# tRNA (cytosine(38)-C(5))-methyltransferase (Trdmt1) in Mus musculus

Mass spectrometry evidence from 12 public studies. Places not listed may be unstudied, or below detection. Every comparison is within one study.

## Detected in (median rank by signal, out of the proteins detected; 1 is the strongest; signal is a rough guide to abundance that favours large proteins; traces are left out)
- immortalized bone marrow-derived macrophages	rank 3000 of 5100 (1 study)
- spermatogonia	rank 4100 of 7300 (1 study)
- spermatocytes	rank 4200 of 7000 (1 study)
- embryonic stem cells	rank 4700 of 7700 (2 studies)
- cytotoxic T cells	rank 4400 of 6600 (1 study)

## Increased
- primary B cells from mouse lymph nodes, activated in culture | LPS + IL-4 stimulation vs naive | quantified only in LPS + IL-4 (n=3)
- B cells purified from lymph nodes of adult C57BL/6 mice | anti-CD40 + IL-4 (40 h) vs naive | 2.6x (n=3)
- B cells purified from lymph nodes of adult C57BL/6 mice | anti-IgM + anti-CD40 (40 h) vs naive | 2.8x (n=3)
- B cells purified from lymph nodes of adult C57BL/6 mice | anti-IgM + anti-CD40 + IL-4 (40 h) vs naive | 2.4x (n=3)
- B cells purified from lymph nodes of adult C57BL/6 mice | anti-IgM + IL-4 (40 h) vs naive | 2.5x (n=3)
- CD8+ T cells from wild-type mice | CD3/CD28 stimulation for 48 h vs not stimulated, Foxk1 knockout | 2.3x (n=4)
- liver of mice | CDAHFD vs regular chow | 1.6x (n=6)
- sorted male germ cells from mouse testis | early pachytene vs zygotene spermatocytes | 1.5x (n=3)

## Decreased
- primary B cells from mouse lymph nodes | MYCi361 vs untreated, both activated | 2.8x (n=3)
- mouse EPP2 pancreatic cancer cells with doxycycline-induced Cas9 | Ctu1 knockout vs control, both with 50 nM rapamycin | 1.6x (n=5)
- mouse Hepa1-6 hepatoma cells | 6-AN/Cys@ZIF-8 (24 h) vs untreated | 1.5x (n=4)
- kidney of C57BL/6J mice | 4 weeks vs 1 week of age | 2.1x (n=10)
- allograft tumors of mouse melanoma cells grown in C57BL/6 mice | Ndufs4 knockout vs non-targeting control | 1.5x (n=4)
- sorted male germ cells from mouse testis | early diplotene vs late pachytene spermatocytes | 3.3x (n=3)